Title: Trypanosoma cruzi C4B63_23g275 – Putative ATP-dependent DEAD/H RNA helicase [A0A2V2VFS2]

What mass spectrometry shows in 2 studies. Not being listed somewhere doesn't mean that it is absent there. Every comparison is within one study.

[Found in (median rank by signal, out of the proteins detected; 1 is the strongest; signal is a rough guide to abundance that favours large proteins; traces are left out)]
- cultured cells	no. 100 of 3200 (1 study)
- cultured cells (Trypanosoma cruzi with Rattus norvegicus)	no. 210 of 3100 (1 study)

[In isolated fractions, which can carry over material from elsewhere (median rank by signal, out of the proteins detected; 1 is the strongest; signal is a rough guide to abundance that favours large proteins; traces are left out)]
- cultured cells, soluble fraction	no. 28 of 2000 (1 study)

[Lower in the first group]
- amastigotes vs epimastigotes — Trypanosoma cruzi Sylvio X10 amastigotes purified from infected H9-C2 cardiomyocyte cultures vs Trypanosoma cruzi Sylvio X10 epimastigotes from axenic culture — 1.5-fold (n=4)